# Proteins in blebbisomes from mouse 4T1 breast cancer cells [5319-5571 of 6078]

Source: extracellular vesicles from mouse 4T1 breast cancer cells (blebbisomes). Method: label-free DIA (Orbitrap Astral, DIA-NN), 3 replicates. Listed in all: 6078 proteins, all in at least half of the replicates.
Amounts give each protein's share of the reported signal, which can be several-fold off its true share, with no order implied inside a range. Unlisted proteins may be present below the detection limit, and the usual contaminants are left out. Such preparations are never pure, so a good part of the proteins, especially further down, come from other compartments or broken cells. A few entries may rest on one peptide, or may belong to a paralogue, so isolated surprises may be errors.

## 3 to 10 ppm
Gene,Protein name,Usual location
Acss2,"Acetyl-coenzyme A synthetase, cytoplasmic",cytoplasm and cytosol
Adamts4,A disintegrin and metalloproteinase with thrombospondin motifs 4,secreted and extracellular space
Adcy9,Adenylate cyclase type 9,cell membrane
Adh7,All-trans-retinol dehydrogenase [NAD(+)] ADH7,cytoplasm
Afg2b,ATPase family gene 2 protein homolog B,cytoplasm and cytoskeleton
Akap1,"A-kinase anchor protein 1, mitochondrial",mitochondrion and endoplasmic reticulum
Als2cl,ALS2 C-terminal-like protein,cytoplasm
Amd2,S-adenosylmethionine decarboxylase proenzyme 2,
Ankle2,Ankyrin repeat and LEM domain-containing protein 2,endoplasmic reticulum
Areg,Amphiregulin,membrane
Arfgef3,Brefeldin A-inhibited guanine nucleotide-exchange protein 3,cytoplasmic vesicle and secretory vesicle
Arhgap22,Rho GTPase-activating protein 22,cytoplasm and nucleus
Arhgef17,Rho guanine nucleotide exchange factor 17,
Arid4b,AT-rich interactive domain-containing protein 4B,nucleus
Arl5b,ADP-ribosylation factor-like protein 5B,
Asrgl1,Isoaspartyl peptidase/L-asparaginase,cytoplasm
Atm,Serine-protein kinase ATM,nucleus and cytoplasmic vesicle
B2m,Beta-2-microglobulin,secreted
Bag1,BAG family molecular chaperone regulator 1,nucleus and cytoplasm
Bag4,BAG family molecular chaperone regulator 4,cytoplasm
Baz1b,Tyrosine-protein kinase BAZ1B,nucleus
Bcam,Basal cell adhesion molecule,cell membrane
Bloc1s2,Biogenesis of lysosome-related organelles complex 1 subunit 2,cytoplasm and cytoskeleton
Blvrb,Flavin reductase (NADPH),cytoplasm
Bub1b,Mitotic checkpoint serine/threonine-protein kinase BUB1 beta,cytoplasm and nucleus
Calhm2,Calcium homeostasis modulator protein 2,cell membrane
Camsap3,Calmodulin-regulated spectrin-associated protein 3,cytoplasm and cytoskeleton
Cbx1,Chromobox protein homolog 1,nucleus
Ccdc102a,Coiled-coil domain-containing protein 102A,
Cd99l2,CD99 antigen-like protein 2,cell membrane and cell junction
Cdc73,Parafibromin,nucleus
Cdca3,Cell division cycle-associated protein 3,cytoplasm and cytosol
Cdkn2aip,CDKN2A-interacting protein,nucleus and nucleoplasm
Cenpv,Centromere protein V,chromosome and centromere
Cep41,Centrosomal protein of 41 kDa,cytoplasm and cytoskeleton
Cep97,Centrosomal protein of 97 kDa,cytoplasm and cytoskeleton
Chaf1b,Chromatin assembly factor 1 subunit B,nucleus and cytoplasm
Chdh,"Choline dehydrogenase, mitochondrial",mitochondrion
Clcn7,H(+)/Cl(-) exchange transporter 7,lysosome
Cnot6l,CCR4-NOT transcription complex subunit 6-like,cytoplasm and nucleus
Cobl,Protein cordon-bleu,cell membrane and cytoplasm
Cog5,Conserved oligomeric Golgi complex subunit 5,cytoplasm and cytosol
Col10a1,Collagen alpha-1(X) chain,secreted and extracellular space
Col5a1,Collagen alpha-1(V) chain,secreted and extracellular space
Col6a1,Collagen alpha-1(VI) chain,secreted and extracellular space
Crtc2,CREB-regulated transcription coactivator 2,cytoplasm and nucleus
Csgalnact2,Chondroitin sulfate N-acetylgalactosaminyltransferase 2,Golgi
Csnk1g2,Casein kinase I isoform gamma-2,cytoplasm and cell cortex
Ctnnal1,Alpha-catulin,cytoplasm and cytoskeleton
Cyb5d2,Neuferricin,secreted
Cyp4f14,Leukotriene-B4 omega-hydroxylase 3,endoplasmic reticulum and microsome membrane
Ddr1,Epithelial discoidin domain-containing receptor 1,cell membrane
Ddrgk1,DDRGK domain-containing protein 1,endoplasmic reticulum
Dennd3,DENN domain-containing protein 3,cytoplasm
Depdc1b,DEP domain-containing protein 1B,
Deptor,DEP domain-containing mTOR-interacting protein,lysosome
Dgcr2,Integral membrane protein DGCR2/IDD,membrane
Dnajb9,DnaJ homolog subfamily B member 9,endoplasmic reticulum
Dock6,Dedicator of cytokinesis protein 6,cytoplasm and perinuclear region
Dok1,Docking protein 1,cytoplasm and nucleus
Dpcd,Protein DPCD,
Dph6,Diphthine--ammonia ligase,
Drap1,Dr1-associated corepressor,nucleus
Dusp12,Dual specificity protein phosphatase 12,nucleus and cytoplasm
Dvl2,Segment polarity protein dishevelled homolog DVL-2,cell membrane and cytoplasm
Dynlt3,Dynein light chain Tctex-type 3,nucleus and cytoplasm
Edc3,Enhancer of mRNA-decapping protein 3,cytoplasm and p-body
Eed,Polycomb protein EED,nucleus and chromosome
Eef1akmt1,EEF1A lysine methyltransferase 1,cytoplasm
Eeig2,EEIG family member 2,
Ep300,Histone acetyltransferase p300,cytoplasm and nucleus
Exosc1,Exosome complex component CSL4,nucleus and nucleolus
Faim,Fas apoptotic inhibitory molecule 1,cytoplasm
Fam120b,Constitutive coactivator of peroxisome proliferator-activated receptor gamma,nucleus
Fam53c,Protein FAM53C,
Fam83f,Protein FAM83F,cell membrane
Fbxl15,F-box/LRR-repeat protein 15,cytoplasm
Fbxw8,F-box/WD repeat-containing protein 8,cytoplasm and perinuclear region
Fgfbp1,Fibroblast growth factor-binding protein 1,secreted and extracellular space
Fip1l1,Pre-mRNA 3'-end-processing factor FIP1,nucleus
Fto,Alpha-ketoglutarate-dependent dioxygenase FTO,nucleus and cytoplasm
Gabpa,GA-binding protein alpha chain,nucleus
Gatad2a,Transcriptional repressor p66 alpha,nucleus and chromosome
Gbp2,Guanylate-binding protein 2,cytoplasmic vesicle membrane and Golgi
Gigyf2,GRB10-interacting GYF protein 2,
Glul,Glutamine synthetase,cytoplasm and cytosol
Gosr2,Golgi SNAP receptor complex member 2,Golgi and endoplasmic reticulum
Gpkow,G-patch domain and KOW motifs-containing protein,nucleus
Gpm6b,Neuronal membrane glycoprotein M6-b,membrane and cell membrane
Gtf2a1,Transcription initiation factor IIA subunit 1,nucleus
Gtf3c2,General transcription factor 3C polypeptide 2,nucleus
Gtf3c4,General transcription factor 3C polypeptide 4,nucleus
Gtpbp2,GTP-binding protein 2,
Gvin1,Interferon-induced very large GTPase 1,cytoplasm and cytosol
Haus8,HAUS augmin-like complex subunit 8,cytoplasm and cytoskeleton
Helz,Probable helicase with zinc finger domain,nucleus
Higd2a,HIG1 domain family member 2A,mitochondrion
Hsbp1,Heat shock factor-binding protein 1,nucleus
Hypk,Huntingtin-interacting protein K,nucleus and cytoplasm
Ifnar1,Interferon alpha/beta receptor 1,cell membrane and late endosome
Ift25,Intraflagellar transport protein 25 homolog,cell projection and cilium
Ik,Protein Red,nucleus and nucleoplasm
Ikbke,Inhibitor of nuclear factor kappa-B kinase subunit epsilon,cytoplasm and nucleus
Ikbkg,NF-kappa-B essential modulator,cytoplasm and nucleus
Ints11,Integrator complex subunit 11,nucleus and cytoplasm
Ints2,Integrator complex subunit 2,nucleus and cytoplasm
Itpk1,Inositol-tetrakisphosphate 1-kinase,
Jag1,Protein jagged-1,membrane and cell membrane
Jmjd6,Bifunctional arginine demethylase and lysyl-hydroxylase JMJD6,nucleus and nucleoplasm
Katnal1,Katanin p60 ATPase-containing subunit A-like 1,cytoplasm and cytoskeleton
Kdm2b,Lysine-specific demethylase 2B,nucleus and nucleolus
Kif13a,Kinesin-like protein KIF13A,Golgi and cytoplasm
Kif1b,Kinesin-like protein KIF1B,cytoplasm and cytoskeleton
Limd2,LIM domain-containing protein 2,cytoplasm and nucleus
Lrrc41,Leucine-rich repeat-containing protein 41,
Lrrc7,Leucine-rich repeat-containing protein 7,cytoplasm and postsynaptic density
Lum,Lumican,secreted and extracellular space
Mak16,Protein MAK16 homolog,nucleus and nucleolus
Map3k5,Mitogen-activated protein kinase kinase kinase 5,cytoplasm and endoplasmic reticulum
Mapkap1,Target of rapamycin complex 2 subunit MAPKAP1,cell membrane and endoplasmic reticulum
Mau2,MAU2 chromatid cohesion factor homolog,nucleus and nucleoplasm
Mcl1,Induced myeloid leukemia cell differentiation protein Mcl-1 homolog,membrane and cytoplasm
Med12,Mediator of RNA polymerase II transcription subunit 12,nucleus
Metrnl,Meteorin-like protein,secreted
Mettl14,N(6)-adenosine-methyltransferase non-catalytic subunit METTL14,nucleus
Mfsd14b,Hippocampus abundant transcript-like protein 1,membrane
Mlf2,Myeloid leukemia factor 2,cytoplasm and nucleus
Morc3,MORC family CW-type zinc finger protein 3,nucleus and nucleoplasm
Mtmr6,"Phosphatidylinositol-3,5-bisphosphate 3-phosphatase MTMR6",cytoplasm and endoplasmic reticulum
Myl6b,Myosin light chain 6B,
Mzt2,Mitotic-spindle organizing protein 2,cytoplasm and cytoskeleton
Naf1,H/ACA ribonucleoprotein complex non-core subunit NAF1,cytoplasm and nucleus
Ndst2,Bifunctional heparan sulfate N-deacetylase/N-sulfotransferase 2,Golgi
Nhsl1,NHS-like protein 1,
Noc2l,Nucleolar complex protein 2 homolog,nucleus and nucleoplasm
Nop14,Nucleolar protein 14,nucleus and nucleolus
Ntaq1,Protein N-terminal glutamine amidohydrolase,cytoplasm and cytosol
Nufip2,FMR1-interacting protein NUFIP2,nucleus and cytoplasm
Optn,Optineurin,cytoplasm and perinuclear region
Paf1,RNA polymerase II-associated factor 1 homolog,nucleus
Pan3,PAN2-PAN3 deadenylation complex subunit Pan3,cytoplasm and p-body
Parn,Poly(A)-specific ribonuclease PARN,nucleus and cytoplasm
Parp14,Protein mono-ADP-ribosyltransferase PARP14,nucleus and cytoplasm
Pdcd4,Programmed cell death protein 4,nucleus and cytoplasm
Pex6,Peroxisomal ATPase PEX6,cytoplasm and cytosol
Pik3cb,"Phosphatidylinositol 4,5-bisphosphate 3-kinase catalytic subunit beta isoform",cytoplasm and nucleus
Pithd1,PITH domain-containing protein 1,cytoplasm
Plaur,Urokinase plasminogen activator surface receptor,cell membrane and secreted
Plek2,Pleckstrin-2,cell projection and lamellipodium membrane
Plekhf2,Pleckstrin homology domain-containing family F member 2,early endosome membrane and endoplasmic reticulum
Plpp6,Polyisoprenoid diphosphate/phosphate phosphohydrolase PLPP6,endoplasmic reticulum and nucleus
Plxna4,Plexin-A4,cell membrane
Pml,Protein PML,nucleus and nucleoplasm
Pmm1,Phosphomannomutase 1,cytoplasm
Pomp,Proteasome maturation protein,cytoplasm and cytosol
Ppan,Suppressor of SWI4 1 homolog,nucleus and nucleolus
Ppil3,Peptidyl-prolyl cis-trans isomerase-like 3,
Ppil4,Peptidyl-prolyl cis-trans isomerase-like 4,nucleus
Ppm1b,Protein phosphatase 1B,cytoplasm and cytosol
Ppp1r12c,Protein phosphatase 1 regulatory subunit 12C,cytoplasm and cytoskeleton
Ppp2r3d,Serine/threonine-protein phosphatase 2A regulatory subunit B'' subunit delta,
Prmt9,Protein arginine N-methyltransferase 9,cytoplasm
Proser2,Proline and serine-rich protein 2,
Prp4k,Serine/threonine-protein kinase PRP4 homolog,nucleus and chromosome
Ptgr1,Prostaglandin reductase 1,cytoplasm
Ptms,Parathymosin,
Ptpn22,Tyrosine-protein phosphatase non-receptor type 22,cytoplasm
Ptpn3,Tyrosine-protein phosphatase non-receptor type 3,cell membrane and cytoplasm
Pxylp1,2-phosphoxylose phosphatase 1,Golgi
Pym1,Partner of Y14 and mago,cytoplasm and nucleus
Q91WD4,UPF0415 protein C7orf25 homolog,
Rabep2,Rab GTPase-binding effector protein 2,cytoplasm and early endosome
Rbbp5,Retinoblastoma-binding protein 5,nucleus
Rbm28,RNA-binding protein 28,nucleus and nucleolus
Rcbtb1,RCC1 and BTB domain-containing protein 1,nucleus
Relt,Tumor necrosis factor receptor superfamily member 19L,cell membrane and cytoplasm
Rgs19,Regulator of G-protein signaling 19,membrane
Rhbdd2,Rhomboid domain-containing protein 2,Golgi
Rnaseh2a,Ribonuclease H2 subunit A,nucleus
Rnf170,E3 ubiquitin-protein ligase RNF170,endoplasmic reticulum
Rpp25l,Ribonuclease P protein subunit p25-like protein,nucleus
Rrp15,RRP15-like protein,
Sapcd2,Suppressor APC domain-containing protein 2,cytoplasm and nucleus
Sema3c,Semaphorin-3C,secreted
Senp3,Sentrin-specific protease 3,nucleus and nucleolus
Serpinb2,"Plasminogen activator inhibitor 2, macrophage",cytoplasm and secreted
Setd6,N-lysine methyltransferase SETD6,nucleus
Slc25a45,Solute carrier family 25 member 45,mitochondrion
Slc9a8,Sodium/hydrogen exchanger 8,Golgi and endosome
Smg7,Nonsense-mediated mRNA decay factor SMG7,cytoplasm and nucleus
Smg9,Nonsense-mediated mRNA decay factor SMG9,
Smim8,Small integral membrane protein 8,membrane
Smyd2,N-lysine methyltransferase SMYD2,cytoplasm and cytosol
Snx15,Sorting nexin-15,cytoplasm and membrane
Snx19,Sorting nexin-19,early endosome membrane and cytoplasmic vesicle membrane
Spata20,Spermatogenesis-associated protein 20,secreted
Spin1,Spindlin-1,nucleus and cytoplasm
Spred2,"Sprouty-related, EVH1 domain-containing protein 2",cell membrane and cytoplasmic vesicle
St6gal1,"Beta-galactoside alpha-2,6-sialyltransferase 1",Golgi and secreted
Stbd1,Starch-binding domain-containing protein 1,preautophagosomal structure membrane and endoplasmic reticulum
Stk11,Serine/threonine-protein kinase STK11,nucleus and cytoplasm
Synrg,Synergin gamma,cytoplasm and cytosol
Tagln3,Transgelin-3,
Tbc1d22a,TBC1 domain family member 22A,
Tfip11,Tuftelin-interacting protein 11,cytoplasm and nucleus
Tgfbi,Transforming growth factor-beta-induced protein ig-h3,secreted and extracellular space
Thrap3,Thyroid hormone receptor-associated protein 3,nucleus and nucleoplasm
Tia1,Cytotoxic granule associated RNA binding protein TIA1,nucleus and cytoplasm
Tiam1,Rho guanine nucleotide exchange factor TIAM1,cell junction and cell membrane
Tjap1,Tight junction-associated protein 1,Golgi and cell junction
Tmem268,Transmembrane protein 268,cell membrane
Tmem67,Meckelin,cell membrane and endoplasmic reticulum
Tmem9,Proton-transporting V-type ATPase complex assembly regulator TMEM9,lysosome and late endosome membrane
Tnfaip1,BTB/POZ domain-containing adapter for CUL3-mediated RhoA degradation protein 2,cytoplasm and nucleus
Tnfrsf23,Tumor necrosis factor receptor superfamily member 23,cell membrane
Tp53rkb,EKC/KEOPS complex subunit Tp53rkb,nucleus
Tpp1,Tripeptidyl-peptidase 1,lysosome and melanosome
Tprn,Taperin,cell projection and stereocilium
Tpst1,Protein-tyrosine sulfotransferase 1,Golgi
Traf4,TNF receptor-associated factor 4,cytoplasm and nucleus
Trim41,E3 ubiquitin-protein ligase TRIM41,cytoplasm and nucleus
Trmt6,tRNA (adenine(58)-N(1))-methyltransferase non-catalytic subunit TRM6,nucleus
Trps1,Zinc finger transcription factor Trps1,nucleus
Ttc17,Tetratricopeptide repeat protein 17,cytoplasm and cell membrane
Ttc5,Tetratricopeptide repeat protein 5,nucleus and cytoplasm
Ttc7b,Tetratricopeptide repeat protein 7B,cytoplasm and cytosol
Ttl,Tubulin--tyrosine ligase,
Tubb2b,Tubulin beta-2B chain,cytoplasm and cytoskeleton
Tubgcp5,Gamma-tubulin complex component 5,cytoplasm and cytoskeleton
Ubp1,Upstream-binding protein 1,nucleus
Uck1,Uridine-cytidine kinase 1,
Urah,5-hydroxyisourate hydrolase,peroxisome
Usp3,Ubiquitin carboxyl-terminal hydrolase 3,nucleus and cytoplasm
Usp34,Ubiquitin carboxyl-terminal hydrolase 34,
Utp25,U3 small nucleolar RNA-associated protein 25 homolog,nucleus and nucleolus
Uxt,Protein UXT,cytoplasm and nucleus
Vamp5,Vesicle-associated membrane protein 5,cell membrane and endomembrane system
Vangl2,Vang-like protein 2,cell membrane
Vav3,Guanine nucleotide exchange factor VAV3,
Vps41,Vacuolar protein sorting-associated protein 41 homolog,endosome membrane and late endosome membrane
Wbp11,WW domain-binding protein 11,nucleus and cytoplasm
Wdr47,WD repeat-containing protein 47,cytoplasm and cytoskeleton
Wdr54,WD repeat-containing protein 54,vesicle and cytoplasm
Wdr59,GATOR2 complex protein WDR59,lysosome
Wdr81,WD repeat-containing protein 81,early endosome membrane and late endosome membrane
Ythdc1,YTH domain-containing protein 1,nucleus
Zcchc8,Zinc finger CCHC domain-containing protein 8,nucleus and nucleoplasm
Zdhhc17,Palmitoyltransferase ZDHHC17,Golgi and cytoplasmic vesicle membrane
Zfand6,AN1-type zinc finger protein 6,cytoplasm
Zfp36l2,mRNA decay activator protein ZFP36L2,nucleus and cytoplasm
Zfpl1,Zinc finger protein-like 1,Golgi
Znf622,Cytoplasmic 60S subunit biogenesis factor ZNF622,cytoplasm and nucleus
Zranb2,Zinc finger Ran-binding domain-containing protein 2,nucleus